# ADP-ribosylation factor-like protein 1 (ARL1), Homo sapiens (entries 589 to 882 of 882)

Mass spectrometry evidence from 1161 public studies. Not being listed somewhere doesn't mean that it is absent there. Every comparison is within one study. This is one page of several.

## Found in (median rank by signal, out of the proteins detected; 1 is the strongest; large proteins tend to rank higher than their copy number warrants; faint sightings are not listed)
- olfactory bulb [rank 2200 of 3300 (1 study)]
- NCI-H929 cells [rank 3500 of 8500 (1 study)]
- fibroblasts (Homo sapiens with human cytomegalovirus) [rank 3100 of 6600 (1 study)]
- Kasumi-1 cells [rank 2800 of 5200 (2 studies, 2400 to 3100)]
- meninges [rank 2100 of 3100 (1 study)]
- urothelial cells [rank 3300 of 7500 (1 study)]
- THP-1 cells (Homo sapiens with Mycobacterium marinum) [rank 2100 of 3100 (1 study)]
- interventricular septum [rank 2800 of 5400 (1 study)]
- urothelial cells (Homo sapiens with BK polyomavirus) [rank 3300 of 7500 (1 study)]
- SD-1 cells [rank 2900 of 5700 (1 study)]
- KG-1 cells [rank 3000 of 6000 (1 study)]
- SQ20B cells [rank 2200 of 3200 (1 study)]
- HSMM-C3 cells [rank 2500 of 4100 (1 study)]
- skeletal muscle fibers [rank 2200 of 3200 (1 study)]
- placental villi [rank 2200 of 3200 (1 study)]
- iPSC-derived podocytes [rank 2300 of 3400 (1 study)]
- fibroblasts (Homo sapiens with Murine respirovirus) [rank 3300 of 7300 (1 study)]
- MUTZ-3 cells [rank 2500 of 4200 (1 study)]
- pericytes (Homo sapiens with Severe acute respiratory syndrome coronavirus 2) [rank 3200 of 6500 (1 study)]
- SK-N-BE(2) cells (Homo sapiens with Human alphaherpesvirus 3) [rank 2900 of 5600 (1 study)]
- T2 cells [rank 2700 of 4700 (1 study)]
- ovarian clear cell carcinoma cells [rank 3100 of 6100 (1 study)]
- OCI-AML3 cells [rank 2900 of 5100 (2 studies, 1700 to 4000)]
- SET-2 cells [rank 3100 of 5900 (1 study)]
- HEL92.1.7 cells [rank 3100 of 5800 (1 study)]
- embryoid bodies [rank 2800 of 4700 (1 study)]
- high-grade glioma [rank 2800 of 4600 (1 study)]
- PLB-985 cells [rank 3200 of 5900 (1 study)]
- iPSC-derived neuronal cells [rank 3600 of 7600 (1 study)]
- vertebra [rank 3100 of 5700 (1 study)]
- JeKo-1 cells [rank 3100 of 5500 (1 study)]
- peripheral blood leukocytes [rank 2600 of 4100 (1 study)]
- renal proximal tubular epithelial cells [rank 3600 of 7500 (1 study)]
- renal proximal tubular epithelial cells (Homo sapiens with BK polyomavirus) [rank 3600 of 7500 (1 study)]
- OVCAR-8 cells [rank 3200 of 6000 (3 studies, 1100 to 3400)]
- SK-N-BE(2) cells [rank 3400 of 6600 (2 studies)]
- OKF6/TERT1 cells [rank 2700 of 4100 (1 study)]
- cancer cell lines [rank 3500 of 6900 (2 studies, 2100 to 4900)]
- JJN-3 cells [rank 3800 of 8400 (1 study)]
- brain organoids (Homo sapiens with Oropouche virus) [rank 3000 of 5200 (1 study)]
- RH36 cells [rank 2800 of 4300 (1 study)]
- stem cell-derived cerebral organoids [rank 3100 of 5600 (1 study)]
- CD4+ CAR-T cells [rank 3000 of 5100 (1 study)]
- white matter [rank 3500 of 6900 (1 study)]
- Burkitt lymphoma tumor [rank 3000 of 4900 (1 study)]
- CD4+CCR6+ T cells [rank 3000 of 5000 (1 study)]
- skull bone marrow [rank 2800 of 4300 (1 study)]
- EOL-1 cells [rank 3300 of 5900 (1 study)]
- ME-1 cells [rank 3200 of 5800 (1 study)]
- 143B cells [rank 2900 of 4500 (1 study)]
- iPSC-derived neural cells [rank 3900 of 8300 (1 study)]
- bronchial epithelial cells (Homo sapiens with Severe acute respiratory syndrome-related coronavirus) [rank 3200 of 5400 (1 study)]
- PL-21 cells [rank 3300 of 5700 (1 study)]
- RS4;11 cells [rank 3300 of 5800 (1 study)]
- right atrium [rank 3200 of 5300 (1 study)]
- pelvis bone marrow [rank 3300 of 5500 (1 study)]
- TEX cells [rank 3600 of 6800 (1 study)]
- KG-1a cells [rank 3400 of 6000 (1 study)]
- U937 cells [rank 3500 of 6100 (4 studies, 3100 to 4800)]
- synovial membrane [rank 3800 of 7000 (1 study)]
- KBM-7 cells [rank 3900 of 7500 (1 study)]
- bronchial epithelial cells (Homo sapiens with Severe acute respiratory syndrome coronavirus 2) [rank 3300 of 5400 (1 study)]
- U1 cells (Homo sapiens with Human immunodeficiency virus 1) [rank 3600 of 6400 (1 study)]
- nasal epithelium ALI culture [rank 3000 of 4300 (1 study)]
- cerebral cortex [rank 3400 of 5600 (3 studies, 2800 to 3600)]
- cortical organoids [rank 3200 of 4800 (3 studies, 1600 to 3300)]
- skull [rank 3300 of 5100 (1 study)]
- ERα-CALUX cells [rank 3200 of 4700 (1 study)]
- heart left ventricle [rank 3500 of 5500 (3 studies, 1700 to 4200)]
- skin tumor [rank 3800 of 6500 (1 study)]
- liver spheroids [rank 3700 of 5900 (1 study)]
- BT-549 cells [rank 4000 of 7000 (3 studies, 2000 to 4500)]
- OCI-Ly1 cells [rank 4300 of 7900 (1 study)]
- OCI-AML2 cells [rank 3800 of 6100 (1 study)]
- iPSC-derived astrocytes (Homo sapiens with JC polyomavirus) [rank 4300 of 7600 (1 study)]
- Merkel cell carcinoma xenograft tumor (Homo sapiens with Mus musculus) [rank 5200 of 11000 (1 study)]
- HFFF-TERT fibroblasts (Homo sapiens with Human betaherpesvirus 5) [rank 4200 of 7000 (2 studies, 3400 to 5000)]
- luminal progenitor cells [rank 3900 of 5800 (1 study)]
- mesangial cells [rank 4200 of 6800 (1 study)]
- SIG-M5 cells [rank 3900 of 5800 (1 study)]
- MM6 cells [rank 4000 of 5900 (1 study)]
- SNU-423 cells [rank 4200 of 6600 (1 study)]
- Mono-Mac-6 cells [rank 4000 of 6000 (1 study)]
- pleura [rank 3900 of 5500 (1 study)]
- SKM-1 cells [rank 4000 of 6000 (1 study)]
- Hep3B2.1-7 cells [rank 4200 of 6600 (1 study)]
- OCI-AML5 cells [rank 4100 of 5900 (1 study)]
- GSC456 glioblastoma stem cells [rank 4500 of 7000 (1 study)]
- RC-K8 cells [rank 4800 of 7800 (1 study)]
- prefrontal cortex [rank 5300 of 8500 (1 study)]
- CD34+ hematopoietic stem/progenitor cells [rank 4800 of 7000 (1 study)]
- D283 Med cells [rank 6100 of 9600 (1 study)]

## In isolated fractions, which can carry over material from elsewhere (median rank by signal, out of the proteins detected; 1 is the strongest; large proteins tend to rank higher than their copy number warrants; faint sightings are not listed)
- HT-1197 cells, amyloid fraction [rank 170 of 1500 (1 study)]
- SHEP21N cells, membranes [rank 310 of 3200 (1 study)]
- A549 cells, early endosomes (Homo sapiens with Influenza A virus) [rank 540 of 7400 (1 study)]
- N/TERT keratinocytes, cell surface [rank 340 of 2800 (1 study)]
- A549 cells, late endosomes (Homo sapiens with Influenza A virus) [rank 550 of 7200 (1 study)]
- NB-EBC1 cells, plasma membrane [rank 540 of 5000 (1 study)]
- RT4 cells, amyloid fraction [rank 280 of 1300 (1 study)]
- T128 cells, cell surface [rank 490 of 2800 (1 study)]
- fibroblasts, mitochondria-enriched membranes [rank 520 of 3100 (1 study)]
- THP-1 macrophages, lipid droplets [rank 370 of 1600 (1 study)]
- HEK293F cells, cytosol [rank 520 of 2900 (1 study)]
- foreskin fibroblasts, cytoplasm [rank 830 of 5900 (1 study)]
- 16HBE14o- cells, microvesicles [rank 740 of 3800 (1 study)]
- brain white matter, myelin [rank 830 of 4600 (1 study)]
- engineered vascular tissue, ECM-enriched extract (guanidine) [rank 1100 of 7800 (1 study)]
- IMR-90 cells, soluble fraction [rank 1000 of 7100 (1 study)]
- IMR-90 cells, insoluble fraction [rank 1100 of 7300 (1 study)]
- RPMI 8226 cells, cell surface [rank 610 of 2400 (1 study)]
- EBV B lymphoblastoid cells, cell surface [rank 660 of 2700 (1 study)]
- MM.1S cells, cell surface [rank 710 of 2900 (1 study)]
- virions (Human betaherpesvirus 5 with Homo sapiens) [rank 700 of 2800 (1 study)]
- pancreatic cancer cell lines, cell surface [rank 790 of 3600 (1 study)]
- ARH-77 cells, cell surface [rank 670 of 2500 (1 study)]
- L363 cells, cell surface [rank 730 of 3000 (1 study)]
- MDA-MB-231 cells, cytosol [rank 880 of 4200 (1 study)]
- engineered vascular tissue, soluble extract [rank 1200 of 8100 (1 study)]
- AMO-1 cells, cell surface [rank 750 of 3000 (2 studies, 730 to 770)]
- PC-3 cells, membranes [rank 950 of 4600 (1 study)]
- BEAS-2B cells, cytoplasm [rank 870 of 3800 (1 study)]
- KE-37 cells, centrosomes [rank 800 of 3000 (1 study)]
- P493-6 cells, membranes [rank 800 of 2700 (1 study)]
- NGP cells, plasma membrane [rank 1200 of 5500 (1 study)]
- HEK293F cells, microsomes [rank 1000 of 3500 (1 study)]
- rhabdomyosarcoma cells, membranes [rank 1100 of 4500 (1 study)]
- MDA-MB-231 cells, membranes [rank 1100 of 4300 (1 study)]
- MDA-MB-231 cells, nucleus [rank 1200 of 4600 (1 study)]
- HEK293F cells, cytoplasm [rank 1400 of 5700 (1 study)]
- U2OS cells, mitochondrial membranes [rank 1100 of 3600 (1 study)]
- U2OS cells, mitochondria-enriched membranes [rank 1100 of 3900 (1 study)]
- neuroblastoma xenograft, plasma membrane [rank 1200 of 4400 (1 study)]
- 16HBE14o- cells, microvesicles (Homo sapiens with Mycobacteroides abscessus) [rank 1200 of 4500 (1 study)]
- vascular smooth muscle cells, extracellular vesicles [rank 1100 of 3900 (1 study)]
- metastatic melanoma tissue, extracellular vesicles [rank 1500 of 6000 (1 study)]
- cerebral cortex, microvessels [rank 1800 of 6100 (1 study)]

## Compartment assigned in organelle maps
- dense cytosol (UniProt gives Golgi and membrane) [MRC-5 cells, fibroblasts]
- cytoplasm (UniProt gives Golgi and membrane) [MRC-5 cells, fibroblasts]

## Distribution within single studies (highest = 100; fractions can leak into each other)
- hepatocytes 100, hepatic stellate cells 67, liver sinusoidal endothelial cells 43, Kupffer cells 15
- foreskin fibroblasts 100, induced pluripotent stem cells 43, embryoid bodies 36
- foreskin fibroblasts 100, embryonic stem cells 65, embryoid bodies 56
- EBV B lymphoblastoid cells cell surface 100, BEL-1 cells cell surface 71, KOPN-8 cells cell surface 67, REH cells cell surface 55, down to BV-173 cells cell surface 15
- HL-60 cells 100, ML-2 cells 93, UT-7 cells 76, NB4 cells 67, down to MM1 cells 19
- G-361 cells 100, SK-MEL-3 cells 90, RPMI-7951 cells 55, SK-MEL-1 cells 54, down to A375 cells 44
- COR-L24 cells 100, SU.86.86 cells 68, TT cells 60, KYSE-270 cells 46
- RPE1 cells 100, HCT116 cells 78, HEK293T cells 74, U2OS cells 53
- PLC/PRF/5 cells 100, HuH-1 cells 87, HepG2 cells 54, HuH-6 cells 49, down to PH5CH hepatocytes 20
- MCF7 cells 100, SK-MEL-2 cells 73, BLM cells 70, LPS141 cells 69, down to K562 cells 18
- AsPC-1 cells 100, Panc 10.05 cells 76, HPAC cells 59, SW1990 cells 19, down to MIA PaCa-2 cells 13
- PLC/PRF/5 cells 100, HuH-1 cells 88, HepG2 cells 54, Huh-6 cells 49, down to PH5CH-LTm cells 8
- astrocytes 100, GIN28 cells 81, GIN31 cells 46, GIN8 cells 35
- gastric tumor tissue 100, gastric tumor tissue immune cells 46, gastric tumor stroma 45
- fractions of neural stem cells: cytosol 100, whole 88, nucleus 29
- fractions of HEK293T cells: REEP5-positive ER membrane vesicles 100, microsomes 41, whole 23
- fractions of MDA-MB-231 cells: motile vesicles 100, blebbisomes 89, small extracellular vesicles 62, large extracellular vesicles 36

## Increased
- 3D culture vs 2D adherent culture, control shGFP cells — human A673 Ewing sarcoma cells — 1.4× (n=3)
- paraquat (100 µM, 24 h) vs untreated — primary human brain microvascular endothelial cells — 2.3× (n=3)
- triple-negative breast tumor vs matched adjacent non-tumor tissue — surgically resected breast tissue from patients with triple-negative breast cancer — 1.6× (n=9)
- SARS-CoV infection vs mock, both vehicle-treated — primary normal human bronchial epithelial cells (NHBE) grown in culture — 2.6× (n=6)
- SARS-CoV-2 infection vs mock, both vehicle-treated — primary normal human bronchial epithelial cells (NHBE) grown in culture — 2.6× (n=6)
- 24 h after BCR stimulation vs before stimulation — primary chronic lymphocytic leukemia B cells from peripheral blood of patients, cultured ex vivo — 1.6× (n=6)
- 96 h after BCR stimulation vs before stimulation — primary chronic lymphocytic leukemia B cells from peripheral blood of patients, cultured ex vivo — 1.6× (n=6)
- differentiated cells vs stem cells — differentiated epithelial cells of human colon organoids grown in vitro vs stem cells of human colon organoids grown in vitro — 1.5× (n=3)
- STM METTL3 inhibitor vs DMSO — cultured human cells — 1.3× (n=4)
- 5 µM FRB44 vs untreated — patient-derived GNS166 glioma stem cells cultured as adherent neural stem cell cultures — 1.6× (n=4)
- 5 µM FRB56 vs untreated — patient-derived GNS166 glioma stem cells cultured as adherent neural stem cell cultures — 1.6× (n=4)
- heat shock vs control — crude chromatin fraction of human HEK293 cells — 2.6× (n=3)
- heat shock followed by recovery vs control — crude chromatin fraction of human HEK293 cells — 2.7× (n=3)
- MG132 vs DMSO in cysteine-free medium — human HEK293T cells — 2.7× (n=4)
- MLN4924 vs DMSO in cysteine-free medium — human HEK293T cells — 2× (n=4)
- 14 days on 2D polystyrene vs day 0 — CD34-positive hematopoietic stem cells from mobilized peripheral blood of healthy donors, expanded in vitro — 1.7× (n=4)
- 14 days on 3D PDMS scaffolds vs day 0 — CD34-positive hematopoietic stem cells from mobilized peripheral blood of healthy donors, expanded in vitro — 1.7× (n=4)
- vaccinia virus 12 h vs 18 h mock — human HFFF-TERT fibroblasts — 1.3× (n=3)
- Torin2 (24 h) vs DMSO — human HMC3 microglial cells — 1.9× (n=3)
- ATG12 knockout vs wild type — human H9 embryonic stem cell-derived induced neurons at day 20 of differentiation — 1.3× (n=4)
- TNFα and IL-1β stimulation (14 days) vs unstimulated — small extracellular vesicles from the supernatant of human iPSC-derived astrocytes — 1.7× (n=5)
- day 60 vs day 5 of maturation, cTnC D65A mutant — human iPSC-derived cardiomyocytes — 1.9× (n=3)
- iPSC-derived endothelial cells (day 21) vs undifferentiated iPSCs — human iPSC-derived endothelial cells vs human induced pluripotent stem cells — 1.8× (n=3)
- day 17 of differentiation vs day 0 — human induced pluripotent stem cells differentiated into keratinocytes in culture — 1.8× (n=5)
- day 13 of differentiation vs day 0 iPSCs — human Ff-I01 iPSCs differentiated into hepatocyte-like cells in 2D culture — 1.9× (n=3)
- day 17 of differentiation vs day 0 iPSCs — human Ff-I01 iPSCs differentiated into hepatocyte-like cells in 2D culture — 3.4× (n=2)
- day 21 of differentiation vs day 0 iPSCs — human Ff-I01 iPSCs differentiated into hepatocyte-like cells in 2D culture — 3.5× (n=3)
- CDS2 knockout vs control sgRNA — human K562 leukemia cells — 1.5× (n=4)
- ATP6V1E1 knockdown vs non-targeting control — lysosomes isolated by Lyso-IP from human K562 CRISPRi cells (total lysosomal extract) — 1.4× (n=3)
- PUM2 siRNA vs non-targeting siRNA — human KGN granulosa tumor cells — 1.6× (n=3)
- 10 nM R1881 vs ethanol vehicle — human LNCaP cells grown in charcoal-stripped serum medium — 2× (n=3)
- fibrotic uninvolved airways vs non-fibrotic control airways — airway cells laser-microdissected from human lung tissue sections — quantified only in Fibrotic uninvolved (n=6)
- fibrotic honeycomb airways vs non-fibrotic control airways — airway cells laser-microdissected from human lung tissue sections — quantified only in Honeycomb (n=6)
- TGF-β1 (10 days) vs untreated — human MCF10A cells — 1.7× (n=2)
- palbociclib (7 days) vs DMSO, in serum-containing medium — human MDA-MB-231 breast cancer cells — 1.4× (n=2)
- palbociclib (7 days) vs DMSO, serum-free medium for the last 24 h — human MDA-MB-231 breast cancer cells — 1.3× (n=3)
- formalin-fixed paraffin-embedded vs fresh frozen preservation — WHO grade I meningioma tumour tissue from patients — 2.5× (n=8)
- doxycycline-induced EWSR1-FLI1 knockdown vs untreated — human MHH-ES-1 Ewing sarcoma cells with doxycycline-inducible EWSR1-FLI1 shRNA — 1.5× (n=3)
- COX4I1 sgRNA vs control sgRNA — mitochondria isolated from human MOLM-13 Cas9-expressing leukemia cells — 1.5× (n=3)
- BCL2 inhibitor (72 h) vs DMSO — human high-grade serous ovarian cancer cells — 1.5× (n=3)
- JWJ-01-306 (5 days) vs DMSO — human pancreatic ductal adenocarcinoma cells — 2× (n=3)
- sotorasib plus JWJ-01-306 vs sotorasib alone (5 days) — human pancreatic ductal adenocarcinoma cells — 1.8× (n=3)
- day 59 duct-like organoids vs day 13 pancreatic progenitors — pancreatic cells differentiated in vitro from human embryonic stem cell line HUES8 — 1.6× (n=3)
- retinoic acid in 10% FBS for 6 days vs undifferentiated — human SH-SY5Y neuroblastoma cells — 1.6× (n=3)
- retinoic acid then retinoic acid plus TPA in 10% FBS for 6 days vs undifferentiated — human SH-SY5Y neuroblastoma cells — 1.6× (n=3)
- retinoic acid in 3% FBS for 6 days vs undifferentiated — human SH-SY5Y neuroblastoma cells — 1.8× (n=3)
- 2 days after wounding vs 1 day after wounding — full-thickness skin biopsies from leg wounds of healthy older adults — 1.3× (n=14)
- 7 days after wounding vs 1 day after wounding — full-thickness skin biopsies from leg wounds of healthy older adults — 1.3× (n=14)
- VZV infection (48 h) vs uninfected — human SK-N-BE2 neuroblastoma cells — 1.5× (n=12)
- DON plus prostratin vs untreated — human U1 promonocytic cells latently infected with HIV-1 — 1.5× (n=3)
- stage T2-T3 grade 3 vs stage Ta grade 1 tumours — urothelial bladder cancer tissue from patients — 2.9× (n=6)
- etoposide-resistant WERI-ETOR vs parental WERI-RB1 — human WERI-RB1 retinoblastoma cells — quantified only in WERI-ETOR (n=5)

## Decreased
- thalidomide-degrader-resistant vs parental — human A1847 ovarian cancer cells — 1.6× (n=4)
- SARS-CoV-2 infection vs mock — primary human brain astrocytes cultured from healthy cortical tissue — 1.7× (n=3)
- HIV-1 and SARS-CoV-2 co-infection vs mock — primary human brain astrocytes cultured from healthy cortical tissue — 1.8× (n=3)
- 24 h after induction vs uninduced, both DMSO vehicle — chromatin fraction of human BLaER1 cells — 2× (n=3)
- BT-549 triple-negative breast cancer cells vs non-tumorigenic MCF-10A cells — human BT-549 breast cancer cells vs human MCF-10A breast epithelial cells — 2× (n=9)
- day 25 vs day 0 of differentiation — human cerebral organoids derived from stem cells — 1.3× (n=4)
- day 43 vs day 0 of differentiation — human cerebral organoids derived from stem cells — 1.3× (n=4)
- primary colorectal carcinoma vs normal adjacent mucosa — colon tissue of patients with metastatic colorectal cancer — 4× (n=4)
- MRPS27 knockout vs wild type — human HEK293 cells — 2.3× (n=4)
- hypoxia (1% O2, 1 week) vs normoxia (21% O2) — human HEK293 wild-type cells — 1.5× (n=3)
- 25 µM mitragynine (24 h) vs DMSO vehicle — human HT-29 colorectal adenocarcinoma cells — 1.7× (n=5)
- day 7 vs day 0 of differentiation — human imBMEP-A immortalized bone marrow erythroid progenitor cells — 3.7× (n=8)
- Ngn2-induced neurons (18 days) vs hiPSCs — human hiPSC-derived Ngn2-induced neurons vs human hiPSCs — 2.7× (n=2)
- chronic BRAF-inhibitor resistant vs parental, both DMSO-treated — human K029A melanoma cells — 1.7× (n=3)
- 3T3-L1A-derived extracellular vesicles (2 µg/ml, 48 h) vs untreated — human MCF-7 breast cancer cells — 2.4× (n=9)
- MDA-MB-231 triple-negative breast cancer cells vs non-tumorigenic MCF-10A cells — human MDA-MB-231 breast cancer cells vs human MCF-10A breast epithelial cells — 1.7× (n=9)
- wild-type COX4I1 cDNA vs empty vector — mitochondria isolated from COX4I1-knockout human MOLM-13 leukemia cells — 1.3× (n=3)
- differentiation medium vs proliferation medium — immortalized human skeletal muscle cells (7304.1 line) in differentiation medium vs immortalized human skeletal muscle cells (7304.1 line) in proliferation medium — 2.6× (n=3)
- 50 nM IMP1088 for 18 h vs DMSO — membrane protein fraction (Triton X-114 detergent phase) of human SHEP21N neuroblastoma cells — 1.9× (n=3)
- differentiated vs undifferentiated, wild type — human SH-SY5Y neuroblastoma cells — 1.7× (n=3)
- 500 nM decitabine vs untreated — human SKOV3-IP1 ovarian cancer cells — 2.6× (n=3)
- Sertoli cell only syndrome vs obstructive azoospermia with normal spermatogenesis — formalin-fixed paraffin-embedded testis biopsies from men with azoospermia — 2× (n=9)

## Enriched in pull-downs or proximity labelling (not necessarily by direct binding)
- FLAG-RSK3 pull-down vs empty FLAG vector pull-down — anti-FLAG pull-downs from human 293GP cells — 4.9× (n=3)
- HA-EDEM2 pull-down vs empty vector pull-down — anti-HA pull-downs from human A375 melanoma cells — 7.8× (n=3)
- p62 pull-down vs IgG control, untreated cells — anti-p62 immunoprecipitates from human A549 cells vs IgG control immunoprecipitates from human A549 cells — 3.4× (n=4)
- FLAG-PLIN5 pull-down vs FLAG-β-Gal pull-down — anti-FLAG pull-downs from human AC16 cardiomyocytes — 3.1× (n=3)
- 3xFLAG-AMBRA1 pull-down vs 3xFLAG alone — anti-FLAG pull-downs from human BT-12 atypical teratoid rhabdoid tumor cells — 2.1× (n=5)
- RP11-433J24.5 microprotein pull-down vs FLAG control — anti-FLAG pull-downs from human cells expressing FLAG-tagged constructs — 3× (n=3)
- BirA*-GR pull-down vs BirA* alone, both vehicle-treated — BioID streptavidin pull-downs of BirA*-GR from human Flp-In T-REx 293 cells vs streptavidin pull-downs of BirA* control from human Flp-In T-REx 293 cells — 5.6× (n=2)
- ADAR1 p110 EAA mutant bait vs GFP control bait, no interferon — tagged-bait pull-downs from human Flp-In T-REx 293 cells — 2.9× (n=3)
- ADAR1 p150 EAA mutant bait vs GFP control bait, no interferon — tagged-bait pull-downs from human Flp-In T-REx 293 cells — 2× (n=3)
- V5-MOSPD2 pull-down vs untagged control pull-down — anti-V5 nanobody pull-downs from Toxoplasma gondii ME49-infected human foreskin fibroblasts — quantified only in V5-MOSPD2 bait (n=2)
- CD47 delta TM pull-down vs control vector — anti-HA pull-downs from human glioblastoma cells — quantified only in CD47 delta TM (n=4)
- nsp1-BioID2 pull-down vs BioID2-HA control pull-down — streptavidin pull-downs of biotinylated proteins from human HEK293 cells expressing BioID2 fusions — quantified only in nsp1-BioID2 (n=2)
- FLAG-POLR3B wild type pull-down vs empty FLAG vector, both with riluzole — anti-FLAG pull-downs from human HEK293 cells transfected with FLAG-tagged constructs — quantified only in WT riluzole (n=3)
- FLAG-POLR3B R103H pull-down vs empty FLAG vector, both with riluzole — anti-FLAG pull-downs from human HEK293 cells transfected with FLAG-tagged constructs — quantified only in R103H riluzole (n=3)
- FLAG-POLR3B wild type pull-down vs empty FLAG vector, 11 h — anti-FLAG pull-downs from human HEK293 cells transfected with FLAG-tagged constructs — quantified only in WT 11 h (n=3)
- FLAG-RhoA induced with doxycycline vs no doxycycline — anti-FLAG pull-downs from human HEK293 cells stably expressing Gαq with doxycycline-inducible FLAG-RhoA — 2.5× (n=3)
- FAME immunoprecipitation vs negative control immunoprecipitation — immunoprecipitates from human HEK293 cells expressing mouse FAME — 2.7× (n=6)
- TurboID-NUDT5 vs TurboID-GFP — streptavidin pull-downs from human HEK293 Flp-In cells expressing doxycycline-induced TurboID-NUDT5, grown with adenosine and biotin vs streptavidin pull-downs from human HEK293 Flp-In cells expressing doxycycline-induced TurboID-GFP, grown with adenosine and biotin — 2.1× (n=3)
- hydroxylamine-treated (S-palmitoylated protein enrichment) vs no hydroxylamine control — acyl-biotin exchange streptavidin pull-downs from human HEK293 cells — quantified only in hydroxylamine (n=4)
- Halo-SAP25 1-200 pull-down vs Halo alone — Halo-tag affinity purifications from transiently transfected human 293T cells — quantified only in SAP25 1-200 (n=2)
- Halo-SAP25 del110-119 pull-down vs Halo alone — Halo-tag affinity purifications from transiently transfected human 293T cells — quantified only in SAP25 del110-119 (n=3)
- FLAG-SCRIB pull-down vs control pull-down — anti-FLAG pull-downs from human HEK293T cells — 6.3× (n=9)
- ZDHHC7(L57G) vs wild-type ZDHHC7, both labelled with 20-Bz probe — probe-labelled, click-enriched proteins from human HEK293T cells overexpressing ZDHHC7 — 3.5× (n=4)
- NLRP1-FLAG pull-down vs GFP-FLAG pull-down — anti-FLAG pull-downs from human HEK293T cells expressing NLRP1-FLAG vs anti-FLAG pull-downs from human HEK293T cells expressing GFP-FLAG — 2.3×
- SFB-FAM134B pull-down vs SFB-empty pull-down, both with non-targeting siRNA — pull-downs of SFB-tagged proteins from human HEK293T cells — 3.2× (n=3)
- AIFM1-HA pull-down vs mock — anti-HA pull-downs from human HEK293T AIFM1 knockout cells — quantified only in AIFM1-HA (n=4)
- E6AP-Ub conjugate pull-down vs empty beads — Strep-Tactin XT pull-downs from human HEK293T cell lysate — quantified only in E6AP-Ub bait (n=3)
- E6AP-Ub conjugate pull-down vs ubiquitin bait pull-down — Strep-Tactin XT pull-downs from human HEK293T cell lysate — quantified only in E6AP-Ub bait (n=3)
- TOMM22-FLAG pull-down vs empty vector pull-down — anti-FLAG pull-downs from mitochondria of human HEK293T cells — 4.7× (n=4)
- TOMM22-FLAG pull-down vs empty vector pull-down, both after tBu-PhoX crosslinking — anti-FLAG pull-downs from mitochondria of human HEK293T cells — 2.6× (n=5)
- NUDT5-3xFlag pull-down vs untagged control pull-down — anti-FLAG pull-downs from human HEK293T cells — 10× (n=3, technical repeats)
- NUDT5 Y74F-3xFlag pull-down vs untagged control pull-down — anti-FLAG pull-downs from human HEK293T cells — 14× (n=3, technical repeats)
- ATG7(2) pull-down vs empty vector pull-down — anti-FLAG pull-downs from human Huh7 cells — 3.1× (n=3)
- 3D spheroids (tumor-initiating cell enriched) vs 2D culture — human L3.6pl pancreatic cancer cells — 2.2× (n=2)
- STAT1-TurboID vs TurboID-GFP, no IFN-α2 — streptavidin pull-downs of biotinylated proteins from human MRC-5/hTERT lung fibroblasts expressing TurboID fusions — 2.2× (n=3)
- STAT1-TurboID vs TurboID-GFP, both with IFN-α2 for 20 min — streptavidin pull-downs of biotinylated proteins from human MRC-5/hTERT lung fibroblasts expressing TurboID fusions — 2.1× (n=3)
- STAT1-TurboID vs TurboID-GFP, both with IFN-α2 for 120 min — streptavidin pull-downs of biotinylated proteins from human MRC-5/hTERT lung fibroblasts expressing TurboID fusions — 2.3× (n=3)
- mouse anti-ITM2B pull-down vs mouse IgG control — anti-ITM2B immunoprecipitates from post-mortem human retina — 3.4× (n=3, technical repeats)
- HA-FLAG-CCNF pull-down vs HA-FLAG-TBC1D7 pull-down — anti-HA pull-downs from human SH-SY5Y cells stably expressing HA-FLAG-tagged proteins — 12× (n=3)
- PP-2 probe (5 µM) vs null probe (20 µM) — biotin-azide Neutravidin pull-downs of photo-crosslinked probe-labelled proteins from human SJSA-1 cells — 2.4× (n=4)
- MX2-TurboID fusion vs TurboID released from MX2 (T2A control), no interferon — streptavidin pull-downs of biotinylated proteins from human U87-MG cells expressing doxycycline-induced MX2 constructs with TurboID — 2.2× (n=4)
- MX2-TurboID fusion vs TurboID released from MX2 (T2A control), both infected with HSV-1 — streptavidin pull-downs of biotinylated proteins from human U87-MG cells expressing doxycycline-induced MX2 constructs with TurboID — 2.3× (n=4)
- Rab27a-APEX2 pull-down vs NES-APEX2 pull-down — streptavidin pull-downs of biotinylated proteins from human umbilical vein endothelial cells (HUVEC) — 2.8× (n=3)
- Rab3b-APEX2 pull-down vs NES-APEX2 pull-down — streptavidin pull-downs of biotinylated proteins from human umbilical vein endothelial cells (HUVEC) — 2.4× (n=3)

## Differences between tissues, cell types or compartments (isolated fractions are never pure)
- nucleus vs cytoplasm in mock-infected cells — Homo sapiens cultured cells — 14× lower (n=4)
- exomeres vs extracellular vesicle pellet, 3D culture — conditioned medium of human DiFi colorectal cancer cells — quantified only in EV pellet 3D (n=3)
- supermeres vs extracellular vesicle pellet, 3D culture — conditioned medium of human DiFi colorectal cancer cells — quantified only in EV pellet 3D (n=3)
- fibroblasts vs iPSCs — Homo sapiens — 2.3× higher (n=3)
- foreskin fibroblasts vs H9 embryonic stem cells — Homo sapiens — 1.5× higher (n=3)
- foreskin fibroblasts vs HS980 embryonic stem cells — Homo sapiens — 1.4× higher (n=3)
- nuclear vs cytoplasmic fraction, mock-infected — Homo sapiens foreskin fibroblasts — 4.4× lower (n=3)
- tumor cell regions vs cancer-associated fibroblast regions — Homo sapiens — 2.1× higher (n=3)
- nuclear fraction vs cytoplasmic fraction — Homo sapiens HEK293F cells — 3× lower (n=4)
- HepG2 cells vs PH5CH hepatocytes — Homo sapiens — 2.5× higher (n=3)
- liver sinusoidal endothelial cells vs hepatocytes — Homo sapiens — 2× lower (n=3)
- MCF-7 vs HEK293 cells — Homo sapiens — 2.3× higher (n=3)
- MoVes vs small EVs — extracellular vesicles from human MDA-MB-231 breast cancer cells — 1.7× higher (n=3)
- nucleus vs whole cell input — human neural stem cells — 2.8× lower (n=4)
- nucleus vs cytosol — human neural stem cells — 3.2× lower (n=4)
- hSYN1::dTomato+ neurons vs SOX2::EGFP+ progenitors at day 40 — Homo sapiens — 1.6× lower (n=3)
- stroma vs tumor epithelium — Homo sapiens — 2.8× lower (n=15)
- RS4;11 B-ALL cells vs EBV B lymphoblastoid cells — Homo sapiens cell surface — 2.4× lower (n=3)
- SCC-25 cells vs HSC-6 cells — Homo sapiens — 1.7× higher (n=3)
- skull vs pelvis — Homo sapiens — 1.5× lower (n=15)
- fibroblast-like synoviocytes vs mesenchymal stromal cells — Homo sapiens — 1.6× lower (n=5)